# bet-1 (Bromodomain-containing protein bet-1) in Caenorhabditis elegans

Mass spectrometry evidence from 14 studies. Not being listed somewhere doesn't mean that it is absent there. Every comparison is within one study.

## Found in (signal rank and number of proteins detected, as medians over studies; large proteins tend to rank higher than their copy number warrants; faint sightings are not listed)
- whole organism; no. 2400 of 5100 (3 studies, 2000 to 2900)
- young adult; no. 2700 of 5200 (2 studies, 2600 to 2800)
- whole animal; no. 2900 of 5500 (2 studies, 2700 to 3100)
- whole body; no. 3300 of 5200 (4 studies, 3100 to 3500)
- L4 larva; no. 4000 of 6000 (1 study)

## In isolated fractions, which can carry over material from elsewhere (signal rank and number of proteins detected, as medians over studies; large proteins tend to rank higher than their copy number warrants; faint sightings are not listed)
- whole-animal lysate, soluble fraction; no. 820 of 4000 (1 study)
- whole-animal lysate, insoluble fraction; no. 770 of 2700 (1 study)

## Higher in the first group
- UV-B (60 mJ/cm2, 6 h) vs mock treatment [whole L1 larvae of Caenorhabditis elegans (wild type N2)]: 1.5x (n=5)
- day 6 vs day 0, wild type [insoluble protein aggregates from Caenorhabditis elegans]: quantified only in wt D6 (n=3)
- ufd-3 mutant vs wild type [whole Caenorhabditis elegans worms]: 1.9x (n=3)